**Tceal9, Transcription elongation factor A protein-like 9, Mus musculus [Q9DD24]**

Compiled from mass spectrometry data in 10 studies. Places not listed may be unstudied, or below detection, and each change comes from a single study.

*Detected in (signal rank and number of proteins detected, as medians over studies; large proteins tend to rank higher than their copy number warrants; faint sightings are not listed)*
- pericytes; rank 2000 of 5000 (1 study)
- ovary; rank 2800 of 7900 (1 study)
- podocytes; rank 3200 of 7400 (1 study)
- pancreatic cancer organoids; rank 2700 of 5100 (1 study)
- small cell lung cancer cells; rank 3900 of 5700 (1 study)
- MIN6 cells; rank 5800 of 8300 (1 study)
- hepatoma cells; rank 5900 of 8600 (1 study)
- cortical neurons; rank 5900 of 8600 (1 study)

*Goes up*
- immortalized mouse embryonic fibroblasts | Lonp1 siRNA knockdown vs non-targeting siRNA, both in Clpp knockout cells | quantified only in CLPP KO + LONP1 KD (n=3)

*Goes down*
- mouse 661W photoreceptor-derived cells | 50 uM H2O2 for 12 h vs untreated | 2.2x (n=3)
- primary cortical neurons cultured from E16.5 C57BL/6 mouse embryos | NMDA-induced chemical LTD vs untreated | 1.6x (n=4)